## Protein abundance in whole brain of young untreated mice [1-220 of 5294]

Whole brains from young, untreated mice were lysed, and the proteins were separated by SDS-PAGE. Each lane was cut into slices, digested with trypsin and measured by label-free LC-MS/MS. These animals served as the young reference group in a study of brain ageing and dietary spermidine, a polyamine reported to promote autophagy.

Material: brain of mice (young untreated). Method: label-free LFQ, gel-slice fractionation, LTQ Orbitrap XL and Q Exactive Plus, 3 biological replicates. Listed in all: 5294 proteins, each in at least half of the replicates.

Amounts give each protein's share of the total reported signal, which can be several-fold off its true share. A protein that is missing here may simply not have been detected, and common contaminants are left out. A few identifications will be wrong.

rank,gene,protein,share (%)
1,Tuba1a/Tuba3a,Tubulin alpha-1A chain,2
2,Tubb4b,Tubulin beta-4B chain,2
3,Cltc,Clathrin heavy chain 1,1.8
4,Atp1a3,Sodium/potassium-transporting ATPase subunit alpha-3,1.7
5,Sptan1,"Spectrin alpha chain, non-erythrocytic 1",1.5
6,Dpysl2,Dihydropyrimidinase-related protein 2,1.5
7,Gapdh,Glyceraldehyde-3-phosphate dehydrogenase,1.4
8,Actg1,"Actin, cytoplasmic 2",1.3
9,Dnm1,Dynamin-1,1.2
10,Hspa8,Heat shock cognate 71 kDa protein,1.2
11,Pkm,Pyruvate kinase PKM,1
12,Dync1h1,Cytoplasmic dynein 1 heavy chain 1,1
13,Aco2,"Aconitate hydratase, mitochondrial",1
14,Stxbp1,Syntaxin-binding protein 1,0.99
15,Sptbn1,"Spectrin beta chain, non-erythrocytic 1",0.98
16,Hsp90aa1,Heat shock protein HSP 90-alpha,0.9
17,Eno1,Alpha-enolase,0.81
18,Syn1,Synapsin-1,0.74
19,Map2,Microtubule-associated protein 2,0.72
20,Ckb,Creatine kinase B-type,0.72
21,Nsf,Vesicle-fusing ATPase,0.69
22,Atp6v1a,V-type proton ATPase catalytic subunit A,0.68
23,Hk1,Hexokinase-1,0.68
24,Cnp,"2',3'-cyclic-nucleotide 3'-phosphodiesterase",0.67
25,Atp5f1b,"ATP synthase F(1) complex catalytic subunit beta, mitochondrial",0.66
26,Ywhaz,14-3-3 protein zeta/delta,0.65
27,Tubb2a,Tubulin beta-2A chain,0.62
28,Mdh2,"Malate dehydrogenase, mitochondrial",0.62
29,Aldoa,Fructose-bisphosphate aldolase A,0.62
30,Atp5f1a,"ATP synthase F(1) complex subunit alpha, mitochondrial",0.53
31,Hsp90ab1,Heat shock protein HSP 90-beta,0.51
32,Map1a,Microtubule-associated protein 1A,0.47
33,Ldhb,L-lactate dehydrogenase B chain,0.46
34,Mbp,Myelin basic protein,0.45
35,Camk2a,Calcium/calmodulin-dependent protein kinase type II subunit alpha,0.44
36,Got1,"Aspartate aminotransferase, cytoplasmic",0.43
37,Uba1,Ubiquitin-like modifier-activating enzyme 1,0.42
38,Slc25a4,ADP/ATP translocase 1,0.42
39,Gpi,Glucose-6-phosphate isomerase,0.42
40,Ap2b1,AP-2 complex subunit beta,0.41
41,Atp1b1,Sodium/potassium-transporting ATPase subunit beta-1,0.41
42,Got2,"Aspartate aminotransferase, mitochondrial",0.41
43,Vcp,Transitional endoplasmic reticulum ATPase,0.41
44,Eef1a2,Elongation factor 1-alpha 2,0.4
45,Syn2,Synapsin-2,0.4
46,Stx1b,Syntaxin-1B,0.39
47,Pygb,"Glycogen phosphorylase, brain form",0.39
48,Pgk1,Phosphoglycerate kinase 1,0.38
49,Ncam1,Neural cell adhesion molecule 1,0.38
50,Cand1,Cullin-associated NEDD8-dissociated protein 1,0.37
51,Slc1a2,Excitatory amino acid transporter 2,0.37
52,Mdh1,"Malate dehydrogenase, cytoplasmic",0.37
53,Atp1a1,Sodium/potassium-transporting ATPase subunit alpha-1,0.36
54,Gdi1,Rab GDP dissociation inhibitor alpha,0.36
55,Map6,Microtubule-associated protein 6,0.36
56,Syt1,Synaptotagmin-1,0.35
57,Hba,Hemoglobin subunit alpha,0.35
58,Gnao1,Guanine nucleotide-binding protein G(o) subunit alpha,0.35
59,Ldha,L-lactate dehydrogenase A chain,0.34
60,Atp2b2,Plasma membrane calcium-transporting ATPase 2,0.34
61,Atp1a2,Sodium/potassium-transporting ATPase subunit alpha-2,0.34
62,Tnr,Tenascin-R,0.34
63,Tubb3,Tubulin beta-3 chain,0.34
64,Ppia,Peptidyl-prolyl cis-trans isomerase A,0.33
65,Pgam1,Phosphoglycerate mutase 1,0.33
66,Snap91,Clathrin coat assembly protein AP180,0.32
67,Tuba4a,Tubulin alpha-4A chain,0.32
68,Tpi1,Triosephosphate isomerase,0.32
69,Eno2,Gamma-enolase,0.32
70,Cntn1,Contactin-1,0.31
71,Atp6v0a1,V-type proton ATPase 116 kDa subunit a 1,0.31
72,Cs,"Citrate synthase, mitochondrial",0.3
73,Map1b,Microtubule-associated protein 1B,0.3
74,Synj1,Synaptojanin-1,0.3
75,Ap2a1,AP-2 complex subunit alpha-1,0.3
76,Ywhae,14-3-3 protein epsilon,0.3
77,Glud1,"Glutamate dehydrogenase 1, mitochondrial",0.29
78,Crmp1,Dihydropyrimidinase-related protein 1,0.28
79,Cadps,Calcium-dependent secretion activator 1,0.28
80,Plp1,Myelin proteolipid protein,0.27
81,Tkt,Transketolase,0.26
82,Aldoc,Fructose-bisphosphate aldolase C,0.26
83,Snap25,Synaptosomal-associated protein 25,0.26
84,Ywhag,14-3-3 protein gamma,0.25
85,Hspd1,"60 kDa heat shock protein, mitochondrial",0.25
86,Myh10,Myosin-10,0.25
87,Ppp3ca,Protein phosphatase 3 catalytic subunit alpha,0.24
88,Eef2,Elongation factor 2,0.24
89,Atp2b1,Plasma membrane calcium-transporting ATPase 1,0.24
90,Abat,"4-aminobutyrate aminotransferase, mitochondrial",0.23
91,Ppp2r1a,Serine/threonine-protein phosphatase 2A 65 kDa regulatory subunit A alpha isoform,0.23
92,Cyfip2,Cytoplasmic FMR1-interacting protein 2,0.22
93,Gpm6a,Neuronal membrane glycoprotein M6-a,0.22
94,Npepps,Puromycin-sensitive aminopeptidase,0.22
95,Pfkm,"ATP-dependent 6-phosphofructokinase, muscle type",0.22
96,Atp6v1b2,"V-type proton ATPase subunit B, brain isoform",0.21
97,Ap2a2,AP-2 complex subunit alpha-2,0.21
98,Fasn,Fatty acid synthase,0.21
99,Hspa4,Heat shock 70 kDa protein 4,0.21
100,Prdx5,"Peroxiredoxin-5, mitochondrial",0.21
101,Ank2,Ankyrin-2,0.21
102,Alb,Albumin,0.2
103,Gstm1,Glutathione S-transferase Mu 1,0.2
104,Rtn1,Reticulon-1,0.2
105,Sptbn2,Spectrin beta chain,0.19
106,Pebp1,Phosphatidylethanolamine-binding protein 1,0.19
107,Cycs,"Cytochrome c, somatic",0.19
108,Nme2,Nucleoside diphosphate kinase B,0.19
109,Dnm1l,Dynamin-1-like protein,0.18
110,Uchl1,Ubiquitin carboxyl-terminal hydrolase isozyme L1,0.18
111,Arf1/Arf3,ADP-ribosylation factor 1,0.18
112,Pc,"Pyruvate carboxylase, mitochondrial",0.18
113,Prdx6,Peroxiredoxin-6,0.18
114,Glul,Glutamine synthetase,0.18
115,Cfl1,Cofilin-1,0.18
116,Stx1a,Syntaxin-1A,0.18
117,Uba52/Ubb/Ubc,Ubiquitin-ribosomal protein eL40 fusion protein,0.17
118,Tubb4a,Tubulin beta-4A chain,0.17
119,Septin7,Septin-7,0.17
120,Epb41l3,Band 4.1-like protein 3,0.17
121,Tubb5,Tubulin beta-5 chain,0.16
122,Nfasc,Neurofascin,0.16
123,Dctn1,Dynactin subunit 1,0.16
124,Atp2a2,Sarcoplasmic/endoplasmic reticulum calcium ATPase 2,0.16
125,Idh3a,"Isocitrate dehydrogenase [NAD] subunit alpha, mitochondrial",0.16
126,Rtn4,Reticulon-4,0.16
127,Hsp90b1,Endoplasmin,0.16
128,Slc1a3,Excitatory amino acid transporter 1,0.15
129,Opa1,"Dynamin-like GTPase OPA1, mitochondrial",0.15
130,Pfkp,"ATP-dependent 6-phosphofructokinase, platelet type",0.15
131,Snca,Alpha-synuclein,0.15
132,Ncdn,Neurochondrin,0.15
133,Ca2,Carbonic anhydrase 2,0.15
134,Usp5,Ubiquitin carboxyl-terminal hydrolase 5,0.15
135,Gpd2,"Glycerol-3-phosphate dehydrogenase, mitochondrial",0.14
136,Sv2a,Synaptic vesicle glycoprotein 2A,0.14
137,Rab3a,Ras-related protein Rab-3A,0.14
138,Kpnb1,Importin subunit beta-1,0.14
139,Slc12a5,Solute carrier family 12 member 5,0.14
140,Acly,ATP-citrate synthase,0.14
141,Sncb,Beta-synuclein,0.14
142,Amph,Amphiphysin,0.14
143,Rtn3,Reticulon-3,0.14
144,Ywhab,14-3-3 protein beta/alpha,0.14
145,Ywhah,14-3-3 protein eta,0.14
146,Septin11,Septin-11,0.13
147,Ahcyl1,S-adenosylhomocysteine hydrolase-like protein 1,0.13
148,Crym,Ketimine reductase mu-crystallin,0.13
149,Syp,Synaptophysin,0.13
150,Prdx1,Peroxiredoxin-1,0.13
151,Dmxl2,DmX-like protein 2,0.13
152,Gnb1,Guanine nucleotide-binding protein G(I)/G(S)/G(T) subunit beta-1,0.13
153,Atp6v1h,V-type proton ATPase subunit H,0.13
154,Gstp1,Glutathione S-transferase P 1,0.13
155,Atp6v1e1,V-type proton ATPase subunit E 1,0.13
156,Acot7,Cytosolic acyl coenzyme A thioester hydrolase,0.13
157,Acat1,"Acetyl-CoA acetyltransferase, mitochondrial",0.13
158,Hspa5,Endoplasmic reticulum chaperone BiP,0.13
159,Idh3b,"Isocitrate dehydrogenase [NAD] subunit, mitochondrial",0.13
160,Oxr1,Oxidation resistance protein 1,0.12
161,Acta1/Actc1,"Actin, alpha skeletal muscle",0.12
162,Prdx2,Peroxiredoxin-2,0.12
163,Hspa12a,Heat shock 70 kDa protein 12A,0.12
164,Hspa4l,Heat shock 70 kDa protein 4L,0.12
165,Ap2m1,AP-2 complex subunit mu,0.12
166,Ube2n,Ubiquitin-conjugating enzyme E2 N,0.12
167,Dlat,"Dihydrolipoyllysine-residue acetyltransferase component of pyruvate dehydrogenase complex, mitochondrial",0.12
168,Eef1a1,Elongation factor 1-alpha 1,0.12
169,Camk2b,Calcium/calmodulin-dependent protein kinase type II subunit beta,0.11
170,Stip1,Stress-induced-phosphoprotein 1,0.11
171,Arhgdia,Rho GDP-dissociation inhibitor 1,0.11
172,Aldh1l1,Cytosolic 10-formyltetrahydrofolate dehydrogenase,0.11
173,Wdr1,WD repeat-containing protein 1,0.11
174,Fscn1,Fascin,0.11
175,Pdhb,"Pyruvate dehydrogenase E1 component subunit beta, mitochondrial",0.11
176,Cap1,Adenylyl cyclase-associated protein 1,0.11
177,Ap3b2,AP-3 complex subunit beta-2,0.11
178,Gdi2,Rab GDP dissociation inhibitor beta,0.11
179,Sod2,"Superoxide dismutase [Mn], mitochondrial",0.1
180,Dld,"Dihydrolipoyl dehydrogenase, mitochondrial",0.1
181,Ap1b1,AP-1 complex subunit beta-1,0.1
182,Ogdh,2-oxoglutarate dehydrogenase complex component E1,0.1
183,Sod1,Superoxide dismutase [Cu-Zn],0.1
184,Tppp,Tubulin polymerization-promoting protein,0.1
185,Hsph1,Heat shock protein 105 kDa,0.1
186,Thy1,Thy-1 membrane glycoprotein,0.1
187,Ckmt1,"Creatine kinase U-type, mitochondrial",0.1
188,Sh3gl2,Endophilin-A1,0.1
189,Hspa9,"Stress-70 protein, mitochondrial",0.099
190,Gls,"Glutaminase kidney isoform, mitochondrial",0.099
191,Mapt,Microtubule-associated protein tau,0.099
192,Tuba1c,Tubulin alpha-1C chain,0.097
193,Gpm6b,Neuronal membrane glycoprotein M6-b,0.096
194,Nckap1,Nck-associated protein 1,0.096
195,Atp5po,"ATP synthase peripheral stalk subunit OSCP, mitochondrial",0.095
196,Plcb1,"1-phosphatidylinositol 4,5-bisphosphate phosphodiesterase beta-1",0.095
197,Canx,Calnexin,0.095
198,Atp6v1g2,V-type proton ATPase subunit G 2,0.095
199,Ptprz1,Receptor-type tyrosine-protein phosphatase zeta,0.094
200,Dnm3,Dynamin-3,0.093
201,Vamp2,Vesicle-associated membrane protein 2,0.093
202,Septin5,Septin-5,0.092
203,Slc25a12,"Electrogenic aspartate/glutamate antiporter SLC25A12, mitochondrial",0.092
204,Hspe1,"10 kDa heat shock protein, mitochondrial",0.092
205,Slc3a2,Amino acid transporter heavy chain SLC3A2,0.091
206,Add1,Alpha-adducin,0.091
207,Nrcam,Neuronal cell adhesion molecule,0.091
208,Pdxk,Pyridoxal kinase,0.091
209,Myo5a,Unconventional myosin-Va,0.09
210,Anxa6,Annexin A6,0.09
211,Pacsin1,Protein kinase C and casein kinase substrate in neurons protein 1,0.088
212,Dpysl5,Dihydropyrimidinase-related protein 5,0.088
213,Tln2,Talin-2,0.088
214,Fh,"Fumarate hydratase, mitochondrial",0.087
215,Tufm,"Elongation factor Tu, mitochondrial",0.086
216,Basp1,Brain acid soluble protein 1,0.086
217,Slc25a3,Solute carrier family 25 member 3,0.085
218,Rock2,Rho-associated protein kinase 2,0.085
219,Epb41l1,Band 4.1-like protein 1,0.084
220,Kif5c,Kinesin heavy chain isoform 5C,0.083

Cytoskeletal proteins (tubulins, spectrins, MAP2), synaptic vesicle machinery (clathrin, dynamin-1, synapsins, STXBP1, NSF) and the neuronal Na+/K+-ATPase alpha-3 subunit rank near the top. Myelin proteins such as CNP and myelin basic protein are also prominent.